3-hydroxyacyl-[acyl-carrier-protein] dehydratase (At2g22230), Arabidopsis thaliana

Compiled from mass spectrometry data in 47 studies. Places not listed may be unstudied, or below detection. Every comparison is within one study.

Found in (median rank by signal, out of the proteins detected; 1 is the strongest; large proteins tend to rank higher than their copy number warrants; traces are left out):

- seed  #270 of 4600 (2 studies, 170 to 380)
- shoot  #870 of 4800 (4 studies, 290 to 1600)
- root  #1200 of 6600 (5 studies, 400 to 1400)
- leaf epidermis (Arabidopsis thaliana with Fusarium graminearum)  #880 of 3600 (1 study)
- rosette  #1100 of 3800 (3 studies, 440 to 1400)
- seedling (Arabidopsis thaliana with Actinacidiphila bryophytorum)  #890 of 2400 (1 study)
- leaf  #1000 of 3000 (7 studies, 660 to 1500)
- seedling (Arabidopsis thaliana with Actinacidiphila cocklensis)  #940 of 2400 (1 study)
- seedling  #1300 of 4100 (16 studies, middle half 940 to 1700)
- leaf epidermis  #1200 of 3700 (1 study)
- cell suspension culture  #1400 of 4800 (1 study)
- cultured cells  #1700 of 4700 (2 studies, 1200 to 2300)
- whole plant  #1900 of 4600 (5 studies, 1100 to 3300)
- mature pollen  #2300 of 3700 (1 study)

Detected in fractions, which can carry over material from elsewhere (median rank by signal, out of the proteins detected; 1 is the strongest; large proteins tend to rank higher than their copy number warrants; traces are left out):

- seed, monosomes  #360 of 6300 (1 study)
- shoot, thylakoids  #350 of 2600 (1 study)
- rosette, apoplast  #220 of 820 (1 study)
- seed, polysomes  #1200 of 5300 (1 study)

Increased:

- seeds of Arabidopsis thaliana accession Cvi-0 vs seeds of Arabidopsis thaliana accession Col-0 | Cvi-0 vs Col-0, imbibed seeds, monosomal fraction | 4.5x (n=3)
- seeds of Arabidopsis thaliana accession Cvi-0 vs seeds of Arabidopsis thaliana accession Col-0 | Cvi-0 vs Col-0, imbibed seeds, polysomal fraction | 3.3x (n=3)
- whole seedlings of Arabidopsis thaliana Col-0 grown 3 days in the dark | 24 h white light vs 0 h (etiolated) | 1.6x (n=3)
- whole seedlings of Arabidopsis thaliana Col-0 grown 3 days in the dark | 48 h white light vs 0 h (etiolated) | 2x (n=3)
- whole seedlings of Arabidopsis thaliana Col-0 grown 3 days in the dark | 72 h white light vs 0 h (etiolated) | 2x (n=3)
- whole seedlings of Arabidopsis thaliana Col-0 grown 3 days in the dark | 96 h white light vs 0 h (etiolated) | 2x (n=3)

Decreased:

- seeds of Arabidopsis thaliana Col-0 | 48 h vs 26 h after imbibition | 2.3x (n=3)

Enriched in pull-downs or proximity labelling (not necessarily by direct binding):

- anti-GFP pull-downs from 4-day-old Arabidopsis thaliana seedlings | TPLATE-GFP pull-down vs Col-0 control | quantified only in TPLATE-GFP (n=3)
- anti-GFP pull-downs from 5-day-old Arabidopsis thaliana seedlings | TML-GFP pull-down vs Col-0 control pull-down | 5x (n=3)